## hpf (Ribosome hibernation promoting factor) in Mycolicibacterium smegmatis

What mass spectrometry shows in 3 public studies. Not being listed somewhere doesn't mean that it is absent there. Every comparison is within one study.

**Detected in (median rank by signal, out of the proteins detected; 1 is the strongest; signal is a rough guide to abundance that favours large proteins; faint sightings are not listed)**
- cultured cells — no. 1100 of 3600 (3 studies, 240 to 2100)

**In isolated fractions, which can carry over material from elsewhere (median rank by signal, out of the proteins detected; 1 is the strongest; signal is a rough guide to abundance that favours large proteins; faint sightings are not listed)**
- cultured cells, ribosomes — no. 480 of 3100 (1 study)

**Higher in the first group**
- heat shock 45 °C for 3 h vs 37 °C, wild type [Mycolicibacterium smegmatis MC2 155 cultures grown in 7H9 medium]: 19x (n=3)